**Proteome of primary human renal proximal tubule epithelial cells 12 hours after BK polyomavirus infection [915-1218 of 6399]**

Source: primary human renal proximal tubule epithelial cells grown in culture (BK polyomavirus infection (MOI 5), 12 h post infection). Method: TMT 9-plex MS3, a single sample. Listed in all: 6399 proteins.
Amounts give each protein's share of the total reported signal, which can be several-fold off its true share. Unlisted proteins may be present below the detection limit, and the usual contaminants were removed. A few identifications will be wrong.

PCBP1, Poly(rC)-binding protein 1: 0.025%
JPT2, Jupiter microtubule associated homolog 2: 0.025%
CRYL1, Lambda-crystallin homolog: 0.025%
MRPL1, Large ribosomal subunit protein uL1m: 0.025%
DHX30, ATP-dependent RNA helicase DHX30: 0.025%
CYCS, Cytochrome c: 0.025%
DNAJC13, DnaJ homolog subfamily C member 13: 0.025%
TOR1AIP1, Torsin-1A-interacting protein 1: 0.025%
STMN1, Stathmin: 0.025%
ECPAS, Proteasome adapter and scaffold protein ECM29: 0.025%
ANXA3, Annexin A3: 0.025%
ALDH1A1, Aldehyde dehydrogenase 1A1: 0.025%
GLB1, Beta-galactosidase: 0.025%
MT-ATP6, ATP synthase F(0) complex subunit a: 0.025%
CUL5, Cullin-5: 0.025%
ASCC3, Activating signal cointegrator 1 complex subunit 3: 0.025%
USP5, Ubiquitin carboxyl-terminal hydrolase 5: 0.025%
NQO1, NAD(P)H dehydrogenase [quinone] 1: 0.025%
STX3, Syntaxin-3: 0.024%
GNPDA1, Glucosamine-6-phosphate isomerase 1: 0.024%
KLC1, Kinesin light chain 1: 0.024%
AGL, Glycogen debranching enzyme: 0.024%
PMPCA, Mitochondrial-processing peptidase subunit alpha: 0.024%
SNX1, Sorting nexin-1: 0.024%
LUZP1, Leucine zipper protein 1: 0.024%
SDHB, Succinate dehydrogenase [ubiquinone] iron-sulfur subunit, mitochondrial: 0.024%
PLCB3, 1-phosphatidylinositol 4,5-bisphosphate phosphodiesterase beta-3: 0.024%
EIF3E, Eukaryotic translation initiation factor 3 subunit E: 0.024%
CNOT1, CCR4-NOT transcription complex subunit 1: 0.024%
MYO1D, Unconventional myosin-Id: 0.024%
RNMT, mRNA cap guanine-N(7) methyltransferase: 0.024%
RPS6KA1, Ribosomal protein S6 kinase alpha-1: 0.024%
TXLNA, Alpha-taxilin: 0.024%
DHX29, ATP-dependent RNA helicase DHX29: 0.024%
NSFL1C, NSFL1 cofactor p47: 0.024%
AKAP13, A-kinase anchor protein 13: 0.024%
ACADS, Short-chain specific acyl-CoA dehydrogenase, mitochondrial: 0.024%
FABP5, Fatty acid-binding protein 5: 0.024%
UFL1, E3 UFM1-protein ligase 1: 0.024%
EIF5, Eukaryotic translation initiation factor 5: 0.024%
YLPM1, YLP motif-containing protein 1: 0.024%
PTBP1, Polypyrimidine tract-binding protein 1: 0.024%
EIF4G3, Eukaryotic translation initiation factor 4 gamma 3: 0.024%
GPRIN1, G protein-regulated inducer of neurite outgrowth 1: 0.024%
LRRC59, Leucine-rich repeat-containing protein 59: 0.024%
USP7, Ubiquitin carboxyl-terminal hydrolase 7: 0.024%
AGRN, Agrin: 0.024%
STOML2, Stomatin-like protein 2, mitochondrial: 0.024%
EIF3H, Eukaryotic translation initiation factor 3 subunit H: 0.024%
AGK, Acylglycerol kinase, mitochondrial: 0.024%
PPP1R21, Protein phosphatase 1 regulatory subunit 21: 0.024%
GRPEL1, GrpE protein homolog 1, mitochondrial: 0.024%
LUC7L2, Putative RNA-binding protein Luc7-like 2: 0.024%
PPID, Peptidyl-prolyl cis-trans isomerase D: 0.024%
WASHC2A, WASH complex subunit 2A: 0.024%
RPS20, Small ribosomal subunit protein uS10: 0.024%
NAA15, N-alpha-acetyltransferase 15, NatA auxiliary subunit: 0.024%
API5, Apoptosis inhibitor 5: 0.024%
HSPA1L, Heat shock 70 kDa protein 1-like: 0.024%
AHCTF1, Protein ELYS: 0.024%
PSMC1, 26S proteasome regulatory subunit 4: 0.024%
CYFIP2, Cytoplasmic FMR1-interacting protein 2: 0.024%
STUB1, E3 ubiquitin-protein ligase CHIP: 0.024%
NAA10, N-alpha-acetyltransferase 10: 0.024%
CAMSAP1, Calmodulin-regulated spectrin-associated protein 1: 0.024%
POLR2A, DNA-directed RNA polymerase II subunit RPB1: 0.023%
TPD52L2, Tumor protein D54: 0.023%
PPFIBP1, Liprin-beta-1: 0.023%
ANXA11, Annexin A11: 0.023%
GIT1, ARF GTPase-activating protein GIT1: 0.023%
SEC16A, Protein transport protein Sec16A: 0.023%
RPA1, Replication protein A 70 kDa DNA-binding subunit: 0.023%
SAE1, SUMO-activating enzyme subunit 1: 0.023%
SLTM, SAFB-like transcription modulator: 0.023%
MAIP1, m-AAA protease-interacting protein 1, mitochondrial: 0.023%
FABP3, Fatty acid-binding protein, heart: 0.023%
CAV1, Caveolin-1: 0.023%
GPD2, Glycerol-3-phosphate dehydrogenase, mitochondrial: 0.023%
FAH, Fumarylacetoacetase: 0.023%
RSL1D1, Ribosomal L1 domain-containing protein 1: 0.023%
STOM, Stomatin: 0.023%
NBAS, NBAS subunit of NRZ tethering complex: 0.023%
HSDL2, Hydroxysteroid dehydrogenase-like protein 2: 0.023%
SFXN1, Sideroflexin-1: 0.023%
HTATSF1, 17S U2 SnRNP complex component HTATSF1: 0.023%
PARD3, Partitioning defective 3 homolog: 0.023%
ALYREF, THO complex subunit 4: 0.023%
PML, Protein PML: 0.023%
BASP1, Brain acid soluble protein 1: 0.023%
PRKAR2A, cAMP-dependent protein kinase type II-alpha regulatory subunit: 0.023%
OPA1, Dynamin-like GTPase OPA1, mitochondrial: 0.023%
PAFAH1B3, Platelet-activating factor acetylhydrolase IB subunit alpha1: 0.023%
PAK2, Serine/threonine-protein kinase PAK 2: 0.023%
RHOA, Transforming protein RhoA: 0.023%
MIA2, Melanoma inhibitory activity protein 2: 0.023%
MYO9B, Unconventional myosin-IXb: 0.023%
DPP3, Dipeptidyl peptidase 3: 0.023%
MARK2, Serine/threonine-protein kinase MARK2: 0.023%
NIT2, Omega-amidase NIT2: 0.023%
OGA, Protein O-GlcNAcase: 0.023%
PTPRJ, Receptor-type tyrosine-protein phosphatase eta: 0.023%
DCDC2, Doublecortin domain-containing protein 2: 0.023%
HMOX1, Heme oxygenase 1: 0.023%
CDC5L, Cell division cycle 5-like protein: 0.023%
PAK1, Serine/threonine-protein kinase PAK 1: 0.023%
FYCO1, FYVE and coiled-coil domain-containing protein 1: 0.023%
RHEB, GTP-binding protein Rheb: 0.022%
NSDHL, Sterol-4-alpha-carboxylate 3-dehydrogenase, decarboxylating: 0.022%
NUP153, Nuclear pore complex protein Nup153: 0.022%
SRPRB, Signal recognition particle receptor subunit beta: 0.022%
MYO5A, Unconventional myosin-Va: 0.022%
IMPA1, Inositol monophosphatase 1: 0.022%
CLTA, Clathrin light chain A: 0.022%
MTOR, Serine/threonine-protein kinase mTOR: 0.022%
DNAJC10, DnaJ homolog subfamily C member 10: 0.022%
MSH2, DNA mismatch repair protein Msh2: 0.022%
PUF60, Poly(U)-binding-splicing factor PUF60: 0.022%
COPG2, Coatomer subunit gamma-2: 0.022%
VBP1, Prefoldin subunit 3: 0.022%
ZMPSTE24, CAAX prenyl protease 1 homolog: 0.022%
ME2, NAD-dependent malic enzyme, mitochondrial: 0.022%
PLXNB2, Plexin-B2: 0.022%
CALU, Calumenin: 0.022%
ABCF2, ATP-binding cassette sub-family F member 2: 0.022%
MTR, Methionine synthase: 0.022%
ERAP1, Endoplasmic reticulum aminopeptidase 1: 0.022%
SPECC1L, Cytospin-A: 0.022%
MYO5B, Unconventional myosin-Vb: 0.022%
FAM98A, Protein FAM98A: 0.022%
NOMO2, BOS complex subunit NOMO2: 0.022%
PICALM, Phosphatidylinositol-binding clathrin assembly protein: 0.022%
UMPS, Uridine 5'-monophosphate synthase: 0.022%
CEP170, Centrosomal protein of 170 kDa: 0.022%
FKBP3, Peptidyl-prolyl cis-trans isomerase FKBP3: 0.022%
DYNLRB1, Dynein light chain roadblock-type 1: 0.022%
SHTN1, Shootin-1: 0.022%
ARSB, Arylsulfatase B: 0.022%
CHMP1B, Charged multivesicular body protein 1b: 0.022%
EEF1E1, Eukaryotic translation elongation factor 1 epsilon-1: 0.022%
HIP1R, Huntingtin-interacting protein 1-related protein: 0.022%
PDLIM1, PDZ and LIM domain protein 1: 0.022%
KIF5A, Kinesin heavy chain isoform 5A: 0.022%
CNPY3, Protein canopy homolog 3: 0.022%
PTPA, Serine/threonine-protein phosphatase 2A activator: 0.022%
PLOD1, Procollagen-lysine,2-oxoglutarate 5-dioxygenase 1: 0.022%
PDLIM7, PDZ and LIM domain protein 7: 0.022%
RPL23, Large ribosomal subunit protein uL14: 0.022%
YWHAB, 14-3-3 protein beta/alpha: 0.022%
DDX23, Probable ATP-dependent RNA helicase DDX23: 0.022%
HMGN1, Non-histone chromosomal protein HMG-14: 0.022%
EPHA2, Ephrin type-A receptor 2: 0.022%
CLIC1, Chloride intracellular channel protein 1: 0.022%
USP10, Ubiquitin carboxyl-terminal hydrolase 10: 0.022%
DKC1, H/ACA ribonucleoprotein complex subunit DKC1: 0.022%
TM9SF1, Transmembrane 9 superfamily member 1: 0.022%
EEF1B2, Elongation factor 1-beta: 0.022%
FXR1, RNA-binding protein FXR1: 0.022%
DYNC1LI1, Cytoplasmic dynein 1 light intermediate chain 1: 0.022%
ME1, NADP-dependent malic enzyme: 0.022%
HSPG2, Basement membrane-specific heparan sulfate proteoglycan core protein: 0.022%
AP2A2, AP-2 complex subunit alpha-2: 0.022%
NOP56, Nucleolar protein 56: 0.021%
LGMN, Legumain: 0.021%
RNPEP, Aminopeptidase B: 0.021%
INF2, Inverted formin-2: 0.021%
TRIP10, Cdc42-interacting protein 4: 0.021%
GBF1, Golgi-specific brefeldin A-resistance guanine nucleotide exchange factor 1: 0.021%
MAT2B, Methionine adenosyltransferase 2 subunit beta: 0.021%
USP8, Ubiquitin carboxyl-terminal hydrolase 8: 0.021%
RBM28, RNA-binding protein 28: 0.021%
MAGED2, Melanoma-associated antigen D2: 0.021%
MAGT1, Dolichyl-diphosphooligosaccharide--protein glycosyltransferase subunit MAGT1: 0.021%
ERBIN, Erbin: 0.021%
SLC25A13, Electrogenic aspartate/glutamate antiporter SLC25A13, mitochondrial: 0.021%
DLG1, Disks large homolog 1: 0.021%
NUDT5, ADP-sugar pyrophosphatase: 0.021%
NDUFB1, NADH dehydrogenase [ubiquinone] 1 beta subcomplex subunit 1: 0.021%
CRYAB, Alpha-crystallin B chain: 0.021%
RPS27L, 40S ribosomal protein S27-like: 0.021%
KLC2, Kinesin light chain 2: 0.021%
STT3B, Dolichyl-diphosphooligosaccharide--protein glycosyltransferase subunit STT3B: 0.021%
ITGA6, Integrin alpha-6: 0.021%
RPL22L1, 60S ribosomal protein L22-like 1: 0.021%
LARP1, La-related protein 1: 0.021%
MGLL, Monoglyceride lipase: 0.021%
PRKAA1, 5'-AMP-activated protein kinase catalytic subunit alpha-1: 0.021%
AIMP2, Aminoacyl tRNA synthase complex-interacting multifunctional protein 2: 0.021%
FUBP3, Far upstream element-binding protein 3: 0.021%
NUFIP2, FMR1-interacting protein NUFIP2: 0.021%
MRPS22, Small ribosomal subunit protein mS22: 0.021%
ALDH2, Aldehyde dehydrogenase, mitochondrial: 0.021%
VWA8, von Willebrand factor A domain-containing protein 8: 0.021%
ETFDH, Electron transfer flavoprotein-ubiquinone oxidoreductase, mitochondrial: 0.021%
LAD1, Ladinin-1: 0.021%
DGLUCY, D-glutamate cyclase, mitochondrial: 0.021%
RPS14, Small ribosomal subunit protein uS11: 0.021%
UNC45A, Protein unc-45 homolog A: 0.021%
TOMM40, Mitochondrial import receptor subunit TOM40 homolog: 0.021%
EVPL, Envoplakin: 0.021%
TBCE, Tubulin-specific chaperone E: 0.021%
MRPL39, Large ribosomal subunit protein mL39: 0.021%
GOLGA2, Golgin subfamily A member 2: 0.021%
STRN3, Striatin-3: 0.021%
MTA2, Metastasis-associated protein MTA2: 0.021%
ELAVL1, ELAV-like protein 1: 0.021%
PURA, Transcriptional activator protein Pur-alpha: 0.021%
VPS39, Vam6/Vps39-like protein: 0.021%
COPS5, COP9 signalosome complex subunit 5: 0.021%
CUL4A, Cullin-4A: 0.021%
SGPL1, Sphingosine-1-phosphate lyase 1: 0.021%
PDZK1, Na(+)/H(+) exchange regulatory cofactor NHE-RF3: 0.021%
CDC37, Hsp90 co-chaperone Cdc37: 0.021%
SMARCC2, SWI/SNF complex subunit SMARCC2: 0.021%
HIBCH, 3-hydroxyisobutyryl-CoA hydrolase, mitochondrial: 0.021%
ADAM10, Disintegrin and metalloproteinase domain-containing protein 10: 0.021%
SRP72, Signal recognition particle subunit SRP72: 0.02%
SNX5, Sorting nexin-5: 0.02%
YAP1, Transcriptional coactivator YAP1: 0.02%
SNRPD2, Small nuclear ribonucleoprotein Sm D2: 0.02%
BAZ1B, Tyrosine-protein kinase BAZ1B: 0.02%
MYEF2, Myelin expression factor 2: 0.02%
DSTN, Destrin: 0.02%
SART3, Spliceosome associated factor 3, U4/U6 recycling protein: 0.02%
ETHE1, Persulfide dioxygenase ETHE1, mitochondrial: 0.02%
KIF2A, Kinesin-like protein KIF2A: 0.02%
SSRP1, FACT complex subunit SSRP1: 0.02%
PTGR1, Prostaglandin reductase 1: 0.02%
MTPN, Myotrophin: 0.02%
BSG, Basigin: 0.02%
EXOC1, Exocyst complex component 1: 0.02%
ASS1, Argininosuccinate synthase: 0.02%
RABEP1, Rab GTPase-binding effector protein 1: 0.02%
PHGDH, D-3-phosphoglycerate dehydrogenase: 0.02%
SPTLC1, Serine palmitoyltransferase 1: 0.02%
MAP2K2, Dual specificity mitogen-activated protein kinase kinase 2: 0.02%
TMPO, Lamina-associated polypeptide 2, isoform alpha: 0.02%
GIGYF2, GRB10-interacting GYF protein 2: 0.02%
SNU13, NHP2-like protein 1: 0.02%
ARFGAP2, ADP-ribosylation factor GTPase-activating protein 2: 0.02%
SLC3A2, Amino acid transporter heavy chain SLC3A2: 0.02%
FCHO2, F-BAR domain only protein 2: 0.02%
MLEC, Malectin: 0.02%
LMCD1, LIM and cysteine-rich domains protein 1: 0.02%
PLOD3, Multifunctional procollagen lysine hydroxylase and glycosyltransferase LH3: 0.02%
RETSAT, All-trans-retinol 13,14-reductase: 0.02%
WASHC5, WASH complex subunit 5: 0.02%
STK24, Serine/threonine-protein kinase 24: 0.02%
USP15, Ubiquitin carboxyl-terminal hydrolase 15: 0.02%
CHMP2B, Charged multivesicular body protein 2b: 0.02%
CUL3, Cullin-3: 0.02%
LYPLA1, Acyl-protein thioesterase 1: 0.02%
PPP6C, Serine/threonine-protein phosphatase 6 catalytic subunit: 0.02%
PDS5A, Sister chromatid cohesion protein PDS5 homolog A: 0.02%
HTATIP2, Protein HTATIP2: 0.02%
MICAL3, [F-actin]-monooxygenase MICAL3: 0.02%
HMGA2, High mobility group protein HMGI-C: 0.02%
AKAP8, A-kinase anchor protein 8: 0.02%
CHMP5, Charged multivesicular body protein 5: 0.02%
SLFN5, Schlafen family member 5: 0.02%
PUM1, Pumilio homolog 1: 0.02%
PHPT1, 14 kDa phosphohistidine phosphatase: 0.02%
IGF2BP3, Insulin-like growth factor 2 mRNA-binding protein 3: 0.02%
GTPBP4, GTP-binding protein 4: 0.02%
CRYZL1, Quinone oxidoreductase-like protein 1: 0.02%
NDUFV1, NADH dehydrogenase [ubiquinone] flavoprotein 1, mitochondrial: 0.02%
MYH14, Myosin-14: 0.02%
PRPF31, U4/U6 small nuclear ribonucleoprotein Prp31: 0.02%
FTSJ3, pre-rRNA 2'-O-ribose RNA methyltransferase FTSJ3: 0.02%
SEC24C, Protein transport protein Sec24C: 0.02%
DIABLO, Diablo IAP-binding mitochondrial protein: 0.02%
THOC2, THO complex subunit 2: 0.02%
PSMA3, Proteasome subunit alpha type-3: 0.02%
SUPT5H, Transcription elongation factor SPT5: 0.019%
STK10, Serine/threonine-protein kinase 10: 0.019%
SNTB1, Beta-1-syntrophin: 0.019%
H0YHG0, DnaJ homolog subfamily C member 14: 0.019%
ZNF326, DBIRD complex subunit ZNF326: 0.019%
CCDC124, Coiled-coil domain-containing protein 124: 0.019%
ARHGEF1, Rho guanine nucleotide exchange factor 1: 0.019%
EXOSC10, Exosome complex component 10: 0.019%
TTLL12, Tubulin--tyrosine ligase-like protein 12: 0.019%
CISD1, CDGSH iron-sulfur domain-containing protein 1: 0.019%
ELOB, Elongin-B: 0.019%
SRI, Sorcin: 0.019%
NUP98, Nuclear pore complex protein Nup98-Nup96: 0.019%
AKR7A2, Aflatoxin B1 aldehyde reductase member 2: 0.019%
DNAJC8, DnaJ homolog subfamily C member 8: 0.019%
PDS5B, Sister chromatid cohesion protein PDS5 homolog B: 0.019%
PCK2, Phosphoenolpyruvate carboxykinase [GTP], mitochondrial: 0.019%
IGFBP7, Insulin-like growth factor-binding protein 7: 0.019%
EIF4E, Eukaryotic translation initiation factor 4E: 0.019%
CLPX, ATP-dependent clpX-like chaperone, mitochondrial: 0.019%
MAP4K4, Mitogen-activated protein kinase kinase kinase kinase 4: 0.019%
RCN2, Reticulocalbin-2: 0.019%
PSME2, Proteasome activator complex subunit 2: 0.019%
COPS3, COP9 signalosome complex subunit 3: 0.019%
SPAG9, C-Jun-amino-terminal kinase-interacting protein 4: 0.019%
HTRA1, Serine protease HTRA1: 0.019%
CNPY2, Protein canopy homolog 2: 0.019%
PIP4K2B, Phosphatidylinositol 5-phosphate 4-kinase type-2 beta: 0.019%
TXNL1, Thioredoxin-like protein 1: 0.019%
SERPINE2, Glia-derived nexin: 0.019%
COTL1, Coactosin-like protein: 0.019%
MCM3, DNA replication licensing factor MCM3: 0.019%